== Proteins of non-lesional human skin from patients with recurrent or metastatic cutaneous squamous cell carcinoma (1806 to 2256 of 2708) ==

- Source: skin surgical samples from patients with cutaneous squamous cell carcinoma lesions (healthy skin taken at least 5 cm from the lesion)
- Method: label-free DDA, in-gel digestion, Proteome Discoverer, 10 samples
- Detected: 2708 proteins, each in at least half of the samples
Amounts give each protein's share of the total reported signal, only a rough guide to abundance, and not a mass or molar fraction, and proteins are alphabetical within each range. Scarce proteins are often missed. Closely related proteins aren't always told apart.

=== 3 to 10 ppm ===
- ABCF1
- ABHD10
- ACACA
- ACADS
- ACOX3
- ACP3
- ACSL3
- AGA
- AGK
- AGPAT1
- AGPS
- AGTRAP
- AIDA
- AIMP1
- AIMP2
- AIP
- ALCAM
- ALDH1L1
- ALOX5AP
- AMDHD2
- ANKRD22
- ANXA8
- APPL2
- AQP5
- ARHGEF1
- ARL8A
- ATAD3A
- ATP13A1
- ATP2B1
- AZU1
- BCCIP
- BOP1
- BPNT1
- BRIX1
- BTD
- BZW2
- CACYBP
- CARM1
- CASK
- CCDC22
- CCS
- CD2AP
- CDC5L
- CDK5RAP3
- CDSN
- CHD4
- CHID1
- CHP1
- CIAPIN1
- CIRBP
- CLDN1
- CLPTM1
- CLUH
- CMAS
- CMBL
- COCH
- COL5A1
- COLGALT1
- COPS7A
- CORO7-PAM16
- COX5A
- CPSF3
- CPSF6
- CPZ
- CRIP2
- CRKL
- CRP
- CSNK2B
- CSPG4
- CTNNBL1
- CUL3
- CYB5R2
- CYBB
- DAP3
- DCTN4
- DDI2
- DDX23
- DDX27
- DDX42
- DDX58
- DERA
- DERL1
- DGAT2L6
- DGKA
- DGLUCY
- DHRS7B
- DNAJA1
- DNAJA2
- DNAJC13
- DPM1
- DPP9
- DSC2
- DSG2
- DST
- DUSP23
- ECHDC3
- EI24
- EIF1AX
- EIF2B4
- EIF2B5
- EIF3G
- EIF3J
- EIF3K
- EIF5
- EIF5B
- ELOC
- EMC1
- EMC2
- EMC3
- EMD
- EMILIN1
- ENOPH1
- EPS15L1
- ERGIC1
- ERLIN1
- ESYT2
- EXOC2
- EXOC4
- EXOC6B
- FAM120A
- FAP
- FBP2
- FEN1
- FGL2
- FLOT1
- FXR1
- G3BP1
- GALK2
- GAR1
- GBA
- GBF1
- GCA
- GDPD3
- GFPT1
- GLS
- GNAQ
- GNL1
- GOLGA3
- GOLGB1
- GORASP2
- GPLD1
- GRPEL1
- GYS1
- H3BN98 40S ribosomal protein S15a
- HACL1
- HCFC1
- HDAC2
- HDHD3
- HIP1R
- HLA-B
- HLA-DPA1
- HLA-DQA1
- HLA-DQB1
- HMOX1
- HMOX2
- HNRNPA0
- HPGD
- HPGDS
- HPR
- HRNR
- HS1BP3
- HSD11B1
- HSPB6
- HTT
- ICAM1
- IDH3B
- IDI1
- IFIH1
- IGF2R
- IGHA2
- IGHV3-13
- IGHV4-30-2
- IGHV5-51
- IGKV3-7
- INF2
- INPP1
- IPO4
- IRF6
- ISG15
- ISOC2
- ISYNA1
- ITGA1
- ITGA3
- ITGA5
- ITGAM
- ITPA
- ITPR3
- KANK2
- KLK6
- KPNA3
- KPNA4
- KRT74
- KRT76
- KYAT3
- KYNU
- LACTB
- LACTB2
- LAMA3
- LAMA5
- LAS1L
- LIMA1
- LIPA
- LMCD1
- LMF2
- LPCAT1
- LRRC40
- LSM8
- M6PR
- MACROH2A2
- MAGEC1
- MAN2A1
- MAPK14
- MARCKS
- MCM3
- MCM5
- MCM6
- MCM7
- MMP14
- MMP2
- MMS19
- MMUT
- MNDA
- MON2
- MOV10
- MRPS34
- MTA2
- MTCH1
- MTDH
- MTX1
- MUC1
- MVK
- MXRA5
- MYBBP1A
- MYG1
- MYH8
- MYL9
- NADK2
- NADSYN1
- NAGLU
- NAP1L4
- NCBP1
- NCF2
- NCK1
- NDUFA11
- NDUFB9
- NDUFS5
- NEGR1
- NEK9
- NELFB
- NIT1
- NLN
- NLRX1
- NMT1
- NOMO2
- NOP2
- NPLOC4
- NRP1
- NT5C2
- NUP160
- NUP205
- NUP54
- OSBP
- OSBPL8
- OSTC
- PABPN1
- PADI2
- PAPSS1
- PBXIP1
- PCCA
- PCYT1A
- PDCD11
- PDGFRB
- PDLIM7
- PDPR
- PDS5A
- PELP1
- PEX11B
- PEX16
- PFAS
- PHYHD1
- PI16
- PIGR
- PIN1
- PITRM1
- PLAA
- PLBD1
- PLCB3
- PLIN5
- PLOD3
- PLXNB2
- POLR2B
- POLR2H
- POSTN
- PPIC
- PPM1A
- PPME1
- PPP1R13L
- PPP2CA
- PPP2R5E
- PPP3CB
- PPP6C
- PPT1
- PRKAA1
- PRKAG1
- PROM2
- PRPF4
- PRPF40A
- PRPSAP1
- PRPSAP2
- PRTN3
- PSME3
- PSMF1
- PSPC1
- PTGDS
- PTGES2
- PTGIS
- PTPN11
- PTPRA
- PURB
- PXDN
- PXMP4
- QNG1
- QSOX1
- RAB27A
- RAB27B
- RAB38
- RAB5A
- RAD21
- RAI14
- RANBP2
- RBBP7
- RBP1
- RCC1
- RCN3
- RELA
- RETSAT
- RFC4
- RHOC
- RHOT1
- RPE
- RPL32
- RPL37A
- RPL7L1
- RPLP2
- RRAGC
- S100A14
- SAMM50
- SCAMP1
- SCAMP3
- SCRN1
- SDR9C7
- SEC23B
- SEPHS1
- SEPTIN5
- SERPINB7
- SETD3
- SF3A3
- SGPL1
- SH3BP1
- SH3GLB2
- SKIC2
- SKIC8
- SLC1A5
- SLC27A4
- SLK
- SMARCA4
- SMC1A
- SMU1
- SNAPIN
- SNRPA
- SNRPA1
- SNRPB2
- SNTB2
- SNX12
- SNX9
- SP100
- SPARC
- SPR
- SPTLC1
- SRP14
- SRP72
- SRP9
- SRPRA
- SSC5D
- SSH3
- STAM
- STEAP4
- STK24
- STXBP2
- SULT1A1
- SULT1A4
- SUMF2
- TBC1D2
- TBCD
- TBL2
- TBXAS1
- TES
- THBS3
- THUMPD1
- TIMM44
- TJP1
- TLN2
- TM7SF2
- TM9SF2
- TM9SF4
- TMCO1
- TMED7-TICAM2
- TMEM164
- TMEM165
- TMEM167A
- TMEM50A
- TMX2
- TMX3
- TNFAIP2
- TNFAIP6
- TNPO2
- TNXB
- TOP1
- TP53I3
- TPMT
- TRA2B
- TRAPPC3
- TRIM21
- TSG101
- TTC38
- TXNDC12
- U2SURP
- UBA7
- UBE2L6
- UBE2O
- UBLCP1
- UCHL5
- UFSP2
- UGP2
- USP15
- USP9X
- VAC14
- VASN
- VASP
- VCPIP1
- VPS18
- VPS25
- VPS26B
- VPS45
- VTA1
- WASHC5
- WDR82
- WNK1
- ZMPSTE24
- ZW10
- ZYX